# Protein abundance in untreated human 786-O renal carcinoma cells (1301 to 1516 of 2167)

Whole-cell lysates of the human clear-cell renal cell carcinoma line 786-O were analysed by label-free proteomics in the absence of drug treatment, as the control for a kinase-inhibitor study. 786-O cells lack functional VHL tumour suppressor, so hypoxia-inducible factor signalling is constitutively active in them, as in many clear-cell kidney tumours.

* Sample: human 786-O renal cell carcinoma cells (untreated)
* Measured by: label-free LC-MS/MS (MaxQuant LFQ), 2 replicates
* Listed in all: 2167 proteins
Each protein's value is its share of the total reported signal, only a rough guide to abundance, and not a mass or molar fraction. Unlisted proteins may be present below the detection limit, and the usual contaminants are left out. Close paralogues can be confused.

| rank | symbol | protein name | amount (ppm) | seen in |
| --- | --- | --- | --- | --- |
| 1301 | RAP1GDS1 | Rap1 GTPase-GDP dissociation stimulator 1 | 39 | 2/2 |
| 1302 | TM9SF2 | Transmembrane 9 superfamily member 2 | 39 | 2/2 |
| 1303 | REXO2 | Oligoribonuclease, mitochondrial | 39 | 2/2 |
| 1304 | STAM | Signal transducing adapter molecule 1 | 39 | 2/2 |
| 1305 | SURF4 | Surfeit locus protein 4 | 39 | 2/2 |
| 1306 | SH3GLB1 | Endophilin-B1 | 39 | 2/2 |
| 1307 | GIPC1 | PDZ domain-containing protein GIPC1 | 39 | 2/2 |
| 1308 | ATP6V1B2/ATP6V1B1 | V-type proton ATPase subunit B, brain isoform | 39 | 2/2 |
| 1309 | SERPINF1 | Pigment epithelium-derived factor | 39 | 2/2 |
| 1310 | GSDME | Gasdermin-E | 39 | 2/2 |
| 1311 | PTPN1 | Tyrosine-protein phosphatase non-receptor type 1 | 38 | 2/2 |
| 1312 | ARL3 | ADP-ribosylation factor-like protein 3 | 38 | 2/2 |
| 1313 | MBNL1/MBNL2 | Muscleblind-like protein 1 | 38 | 2/2 |
| 1314 | LUZP1 | Leucine zipper protein 1 | 38 | 2/2 |
| 1315 | WDR77 | Methylosome protein WDR77 | 38 | 2/2 |
| 1316 | CA2 | Carbonic anhydrase 2 | 38 | 2/2 |
| 1317 | ACOT9 | Acyl-coenzyme A thioesterase 9, mitochondrial | 38 | 2/2 |
| 1318 | TMEM33 | Transmembrane protein 33 | 38 | 2/2 |
| 1319 | PBK | Lymphokine-activated killer T-cell-originated protein kinase | 38 | 2/2 |
| 1320 | TIMM13 | Mitochondrial import inner membrane translocase subunit Tim13 | 38 | 2/2 |
| 1321 | CADM1 | Cell adhesion molecule 1 | 38 | 2/2 |
| 1322 | POLDIP2 | Polymerase delta-interacting protein 2 | 38 | 1/2 |
| 1323 | ABRACL | Costars family protein ABRACL | 38 | 2/2 |
| 1324 | SUMF2 | Inactive C-alpha-formylglycine-generating enzyme 2 | 38 | 2/2 |
| 1325 | NUFIP2 | FMR1-interacting protein NUFIP2 | 37 | 2/2 |
| 1326 | SPART | Spartin | 37 | 2/2 |
| 1327 | MRRF | Ribosome-recycling factor, mitochondrial | 37 | 1/2 |
| 1328 | SERPINB1 | Leukocyte elastase inhibitor | 37 | 2/2 |
| 1329 | OCIAD1 | OCIA domain-containing protein 1 | 37 | 2/2 |
| 1330 | SMC1A | Structural maintenance of chromosomes protein 1A | 37 | 2/2 |
| 1331 | CELF1/CELF2 | CUGBP Elav-like family member 1 | 37 | 2/2 |
| 1332 | ABHD14B | Putative protein-lysine deacylase ABHD14B | 37 | 2/2 |
| 1333 | NRAS | GTPase NRas | 37 | 2/2 |
| 1334 | CPD | Carboxypeptidase D | 37 | 2/2 |
| 1335 | ERBIN | Erbin | 37 | 1/2 |
| 1336 | PRPS2 | Ribose-phosphate pyrophosphokinase 2 | 37 | 2/2 |
| 1337 | VPS4B/VPS4A/FIGNL1 | Vacuolar protein sorting-associated protein 4B | 37 | 2/2 |
| 1338 | PSIP1 | PC4 and SFRS1-interacting protein | 37 | 2/2 |
| 1339 | LYAR | Cell growth-regulating nucleolar protein | 37 | 2/2 |
| 1340 | MCTS1 | Malignant T-cell-amplified sequence 1 | 36 | 2/2 |
| 1341 | UMPS | Uridine 5'-monophosphate synthase | 36 | 2/2 |
| 1342 | CYB5B | Cytochrome b5 type B | 36 | 2/2 |
| 1343 | HEBP1 | Heme-binding protein 1 | 36 | 2/2 |
| 1344 | SIRPA/SIRPB1 | Tyrosine-protein phosphatase non-receptor type substrate 1 | 36 | 2/2 |
| 1345 | MLEC | Malectin | 36 | 2/2 |
| 1346 | SF3B5 | Splicing factor 3B subunit 5 | 36 | 2/2 |
| 1347 | IPO4 | Importin-4 | 36 | 2/2 |
| 1348 | ME1 | NADP-dependent malic enzyme | 36 | 2/2 |
| 1349 | CASP3 | Caspase-3 | 36 | 2/2 |
| 1350 | PPIH | Peptidyl-prolyl cis-trans isomerase H | 36 | 2/2 |
| 1351 | PCYT1A/PCYT1B | Choline-phosphate cytidylyltransferase A | 35 | 2/2 |
| 1352 | SPCS3 | Signal peptidase complex subunit 3 | 35 | 2/2 |
| 1353 | ELP1 | Elongator complex protein 1 | 35 | 2/2 |
| 1354 | POLR2B | DNA-directed RNA polymerase II subunit RPB2 | 35 | 2/2 |
| 1355 | FHL1 | Four and a half LIM domains protein 1 | 35 | 2/2 |
| 1356 | RPF2 | Ribosome production factor 2 homolog | 35 | 2/2 |
| 1357 | SRP54 | Signal recognition particle subunit SRP54 | 35 | 2/2 |
| 1358 | SON | Protein SON | 35 | 2/2 |
| 1359 | TRA2A | Transformer-2 protein homolog alpha | 35 | 2/2 |
| 1360 | IDH3A | Isocitrate dehydrogenase [NAD] subunit alpha, mitochondrial | 35 | 2/2 |
| 1361 | SMARCC1 | SWI/SNF complex subunit SMARCC1 | 35 | 2/2 |
| 1362 | ADRM1 | Proteasomal ubiquitin receptor ADRM1 | 35 | 2/2 |
| 1363 | NLN | Neurolysin, mitochondrial | 35 | 2/2 |
| 1364 | KIFBP | KIF-binding protein | 35 | 2/2 |
| 1365 | PGAM5 | Serine/threonine-protein phosphatase PGAM5, mitochondrial | 35 | 2/2 |
| 1366 | EHD2 | EH domain-containing protein 2 | 35 | 2/2 |
| 1367 | SUMO1 | Small ubiquitin-related modifier 1 | 35 | 1/2 |
| 1368 | TRIP12 | E3 ubiquitin-protein ligase TRIP12 | 34 | 2/2 |
| 1369 | CSTF1 | Cleavage stimulation factor subunit 1 | 34 | 2/2 |
| 1370 | LBR | Delta(14)-sterol reductase LBR | 34 | 2/2 |
| 1371 | SRRM1 | Serine/arginine repetitive matrix protein 1 | 34 | 2/2 |
| 1372 | NCLN | BOS complex subunit NCLN | 34 | 2/2 |
| 1373 | NUP50 | Nuclear pore complex protein Nup50 | 34 | 2/2 |
| 1374 | GPS1 | COP9 signalosome complex subunit 1 | 34 | 2/2 |
| 1375 | RABGGTB | Geranylgeranyl transferase type-2 subunit beta | 34 | 2/2 |
| 1376 | GSTM3/GSTM2/GSTM5 | Glutathione S-transferase Mu 3 | 34 | 2/2 |
| 1377 | LTA4H | Leukotriene A-4 hydrolase | 34 | 2/2 |
| 1378 | POMP | Proteasome maturation protein | 34 | 2/2 |
| 1379 | HDAC2 | Histone deacetylase 2 | 34 | 1/2 |
| 1380 | CLNS1A | Methylosome subunit pICln | 34 | 2/2 |
| 1381 | SEC16A | Protein transport protein Sec16A | 34 | 2/2 |
| 1382 | DCK | Deoxycytidine kinase | 34 | 2/2 |
| 1383 | PGRMC1 | Membrane-associated progesterone receptor component 1 | 34 | 2/2 |
| 1384 | GNS | N-acetylglucosamine-6-sulfatase | 34 | 2/2 |
| 1385 | KPNA3 | Importin subunit alpha-4 | 34 | 2/2 |
| 1386 | NUP205 | Nuclear pore complex protein Nup205 | 34 | 2/2 |
| 1387 | NAXE | NAD(P)H-hydrate epimerase | 33 | 2/2 |
| 1388 | PDIA5 | Protein disulfide-isomerase A5 | 33 | 2/2 |
| 1389 | AFG3L2 | Mitochondrial inner membrane m-AAA protease component AFG3L2 | 33 | 2/2 |
| 1390 | UBTF | Nucleolar transcription factor 1 | 33 | 2/2 |
| 1391 | GLG1 | Golgi apparatus protein 1 | 33 | 2/2 |
| 1392 | AP1B1 | AP-1 complex subunit beta-1 | 33 | 2/2 |
| 1393 | P3H2 | Prolyl 3-hydroxylase 2 | 33 | 2/2 |
| 1394 | UHRF1 | E3 ubiquitin-protein ligase UHRF1 | 33 | 2/2 |
| 1395 | ACSL1 | Long-chain-fatty-acid--CoA ligase 1 | 33 | 2/2 |
| 1396 | RCN2 | Reticulocalbin-2 | 33 | 2/2 |
| 1397 | ADAM10 | Disintegrin and metalloproteinase domain-containing protein 10 | 33 | 2/2 |
| 1398 | STT3B | Dolichyl-diphosphooligosaccharide--protein glycosyltransferase subunit STT3B | 33 | 2/2 |
| 1399 | NCAPG | Condensin complex subunit 3 | 33 | 2/2 |
| 1400 | LSM2 | U6 snRNA-associated Sm-like protein LSm2 | 33 | 2/2 |
| 1401 | SRSF5 | Serine/arginine-rich splicing factor 5 | 33 | 2/2 |
| 1402 | TOMM22 | Mitochondrial import receptor subunit TOM22 homolog | 33 | 2/2 |
| 1403 | NOC3L | Nucleolar complex protein 3 homolog | 32 | 2/2 |
| 1404 | LARP4B | La-related protein 4B | 32 | 2/2 |
| 1405 | SKIC8 | Superkiller complex protein 8 | 32 | 2/2 |
| 1406 | AP3D1 | AP-3 complex subunit delta-1 | 32 | 2/2 |
| 1407 | GFUS | GDP-L-fucose synthase | 32 | 2/2 |
| 1408 | GBF1 | Golgi-specific brefeldin A-resistance guanine nucleotide exchange factor 1 | 32 | 2/2 |
| 1409 | GSTK1 | Glutathione S-transferase kappa 1 | 32 | 2/2 |
| 1410 | TACO1 | Translational activator of cytochrome c oxidase 1 | 32 | 2/2 |
| 1411 | CTSL | Procathepsin L | 32 | 2/2 |
| 1412 | WDR43 | WD repeat-containing protein 43 | 32 | 2/2 |
| 1413 | SHTN1 | Shootin-1 | 31 | 2/2 |
| 1414 | THOC3 | THO complex subunit 3 | 31 | 2/2 |
| 1415 | NIT2 | Omega-amidase NIT2 | 31 | 2/2 |
| 1416 | GLOD4 | Glyoxalase domain-containing protein 4 | 31 | 2/2 |
| 1417 | CCAR1 | Cell division cycle and apoptosis regulator protein 1 | 31 | 2/2 |
| 1418 | CSNK2A2 | Casein kinase II subunit alpha' | 31 | 2/2 |
| 1419 | LOXL2 | Lysyl oxidase homolog 2 | 31 | 2/2 |
| 1420 | NOSIP | Nitric oxide synthase-interacting protein | 31 | 2/2 |
| 1421 | ARF6 | ADP-ribosylation factor 6 | 31 | 2/2 |
| 1422 | NIBAN1 | Protein Niban 1 | 31 | 2/2 |
| 1423 | NUP37 | Nucleoporin Nup37 | 31 | 2/2 |
| 1424 | F3 | Tissue factor | 31 | 2/2 |
| 1425 | SH3BGRL | Adapter SH3BGRL | 31 | 2/2 |
| 1426 | NSF | Vesicle-fusing ATPase | 31 | 2/2 |
| 1427 | BAG2 | BAG family molecular chaperone regulator 2 | 31 | 2/2 |
| 1428 | MBOAT7 | Membrane-bound acylglycerophosphatidylinositol O-acyltransferase MBOAT7 | 30 | 2/2 |
| 1429 | RHOG | Rho-related GTP-binding protein RhoG | 30 | 2/2 |
| 1430 | IDI1 | Isopentenyl-diphosphate Delta-isomerase 1 | 30 | 2/2 |
| 1431 | NCAM1 | Neural cell adhesion molecule 1 | 30 | 1/2 |
| 1432 | MYBBP1A | Myb-binding protein 1A | 30 | 2/2 |
| 1433 | PNN | Pinin | 30 | 2/2 |
| 1434 | ZNF326 | DBIRD complex subunit ZNF326 | 30 | 2/2 |
| 1435 | COPS4 | COP9 signalosome complex subunit 4 | 30 | 2/2 |
| 1436 | NEXN | Nexilin | 30 | 2/2 |
| 1437 | ATL3 | Atlastin-3 | 30 | 2/2 |
| 1438 | MYO1E | Unconventional myosin-Ie | 30 | 2/2 |
| 1439 | TMED2 | Transmembrane emp24 domain-containing protein 2 | 30 | 2/2 |
| 1440 | EEF1E1 | Eukaryotic translation elongation factor 1 epsilon-1 | 30 | 2/2 |
| 1441 | NDUFA10 | NADH dehydrogenase [ubiquinone] 1 alpha subcomplex subunit 10, mitochondrial | 29 | 2/2 |
| 1442 | PTGES2 | Prostaglandin E synthase 2 | 29 | 2/2 |
| 1443 | TRMT112 | Multifunctional methyltransferase subunit TRM112-like protein | 29 | 2/2 |
| 1444 | NAGK | N-acetyl-D-glucosamine kinase | 29 | 2/2 |
| 1445 | SNW1 | SNW domain-containing protein 1 | 29 | 2/2 |
| 1446 | GRWD1 | Glutamate-rich WD repeat-containing protein 1 | 29 | 2/2 |
| 1447 | PRPSAP1 | Phosphoribosyl pyrophosphate synthase-associated protein 1 | 29 | 2/2 |
| 1448 | PTPN11 | Tyrosine-protein phosphatase non-receptor type 11 | 29 | 2/2 |
| 1449 | MTHFD1L | Monofunctional C1-tetrahydrofolate synthase, mitochondrial | 29 | 2/2 |
| 1450 | AK1/AK5 | Adenylate kinase isoenzyme 1 | 29 | 1/2 |
| 1451 | STEAP3 | Metalloreductase STEAP3 | 29 | 2/2 |
| 1452 | CPSF3 | Cleavage and polyadenylation specificity factor subunit 3 | 29 | 2/2 |
| 1453 | PEF1 | Peflin | 29 | 2/2 |
| 1454 | NECAP2 | Adaptin ear-binding coat-associated protein 2 | 29 | 2/2 |
| 1455 | RPS6KA3 | Ribosomal protein S6 kinase alpha-3 | 29 | 2/2 |
| 1456 | RO60 | RNA-binding protein RO60 | 29 | 2/2 |
| 1457 | CARS1 | Cysteine--tRNA ligase, cytoplasmic | 28 | 2/2 |
| 1458 | XPNPEP1 | Xaa-Pro aminopeptidase 1 | 28 | 2/2 |
| 1459 | ZNF207 | BUB3-interacting and GLEBS motif-containing protein ZNF207 | 28 | 1/2 |
| 1460 | BYSL | Bystin | 28 | 2/2 |
| 1461 | PML | Protein PML | 28 | 2/2 |
| 1462 | MGLL | Monoglyceride lipase | 28 | 2/2 |
| 1463 | RAB1A | Ras-related protein Rab-1A | 28 | 2/2 |
| 1464 | CCDC6 | Coiled-coil domain-containing protein 6 | 28 | 2/2 |
| 1465 | CUL4B | Cullin-4B | 28 | 2/2 |
| 1466 | PYCR2 | Pyrroline-5-carboxylate reductase 2 | 28 | 2/2 |
| 1467 | REEP5 | Receptor expression-enhancing protein 5 | 28 | 1/2 |
| 1468 | POLR2H | DNA-directed RNA polymerases I, II, and III subunit RPABC3 | 28 | 2/2 |
| 1469 | ARL1 | ADP-ribosylation factor-like protein 1 | 28 | 2/2 |
| 1470 | GTF2F1 | General transcription factor IIF subunit 1 | 28 | 2/2 |
| 1471 | HSBP1 | Heat shock factor-binding protein 1 | 28 | 2/2 |
| 1472 | COX7A2 | Cytochrome c oxidase subunit 7A2, mitochondrial | 28 | 2/2 |
| 1473 | UBE2Z | Ubiquitin-conjugating enzyme E2 Z | 28 | 2/2 |
| 1474 | ALDOC | Fructose-bisphosphate aldolase C | 28 | 2/2 |
| 1475 | NUP214 | Nuclear pore complex protein Nup214 | 28 | 2/2 |
| 1476 | VAPB | Vesicle-associated membrane protein-associated protein B/C | 28 | 1/2 |
| 1477 | EIF2AK2 | Interferon-induced, double-stranded RNA-activated protein kinase | 28 | 2/2 |
| 1478 | CLINT1 | Clathrin interactor 1 | 28 | 2/2 |
| 1479 | APP | Amyloid-beta precursor protein | 27 | 2/2 |
| 1480 | HPCAL1/HPCA | Hippocalcin-like protein 1 | 27 | 2/2 |
| 1481 | IGF2BP2 | Insulin-like growth factor 2 mRNA-binding protein 2 | 27 | 2/2 |
| 1482 | GIGYF2 | GRB10-interacting GYF protein 2 | 27 | 2/2 |
| 1483 | ACADM | Medium-chain specific acyl-CoA dehydrogenase, mitochondrial | 27 | 2/2 |
| 1484 | USP7 | Ubiquitin carboxyl-terminal hydrolase 7 | 27 | 2/2 |
| 1485 | PCK2/PCK1 | Phosphoenolpyruvate carboxykinase [GTP], mitochondrial | 27 | 2/2 |
| 1486 | SLC25A1 | Tricarboxylate transport protein, mitochondrial | 27 | 2/2 |
| 1487 | CKS2 | Cyclin-dependent kinases regulatory subunit 2 | 27 | 2/2 |
| 1488 | HDGFL2 | Hepatoma-derived growth factor-related protein 2 | 27 | 2/2 |
| 1489 | ADGRE5/ADGRE2 | Adhesion G protein-coupled receptor E5 | 26 | 2/2 |
| 1490 | NPM3 | Nucleoplasmin-3 | 26 | 1/2 |
| 1491 | SMCHD1 | Structural maintenance of chromosomes flexible hinge domain-containing protein 1 | 26 | 1/2 |
| 1492 | EDC4 | Enhancer of mRNA-decapping protein 4 | 26 | 2/2 |
| 1493 | ME2 | NAD-dependent malic enzyme, mitochondrial | 26 | 2/2 |
| 1494 | HSPBP1 | Hsp70-binding protein 1 | 26 | 2/2 |
| 1495 | SEC61B | Protein transport protein Sec61 subunit beta | 26 | 1/2 |
| 1496 | TOR1AIP1 | Torsin-1A-interacting protein 1 | 26 | 2/2 |
| 1497 | NUP98 | Nuclear pore complex protein Nup98-Nup96 | 26 | 2/2 |
| 1498 | PPA2 | Inorganic pyrophosphatase 2, mitochondrial | 26 | 2/2 |
| 1499 | MAP7D1 | MAP7 domain-containing protein 1 | 26 | 2/2 |
| 1500 | UBR4 | E3 ubiquitin-protein ligase UBR4 | 26 | 2/2 |
| 1501 | STX7 | Syntaxin-7 | 26 | 2/2 |
| 1502 | POLR2E | DNA-directed RNA polymerases I, II, and III subunit RPABC1 | 26 | 2/2 |
| 1503 | OPA1 | Dynamin-like GTPase OPA1, mitochondrial | 26 | 2/2 |
| 1504 | APEH | Acylamino-acid-releasing enzyme | 26 | 2/2 |
| 1505 | SRSF11 | Serine/arginine-rich splicing factor 11 | 25 | 1/2 |
| 1506 | AASDHPPT | L-aminoadipate-semialdehyde dehydrogenase-phosphopantetheinyl transferase | 25 | 2/2 |
| 1507 | RBPMS/RBPMS2 | RNA-binding protein with multiple splicing | 25 | 2/2 |
| 1508 | RRP9 | U3 small nucleolar RNA-interacting protein 2 | 25 | 2/2 |
| 1509 | ZFR | Zinc finger RNA-binding protein | 25 | 2/2 |
| 1510 | NTMT1 | N-terminal Xaa-Pro-Lys N-methyltransferase 1 | 25 | 2/2 |
| 1511 | PFKM | ATP-dependent 6-phosphofructokinase, muscle type | 25 | 2/2 |
| 1512 | CHURC1 | Protein Churchill | 25 | 2/2 |
| 1513 | UBA2 | SUMO-activating enzyme subunit 2 | 25 | 2/2 |
| 1514 | SNX6 | Sorting nexin-6 | 25 | 2/2 |
| 1515 | ATG3 | Ubiquitin-like-conjugating enzyme ATG3 | 25 | 2/2 |
| 1516 | PRRC1 | Protein PRRC1 | 25 | 2/2 |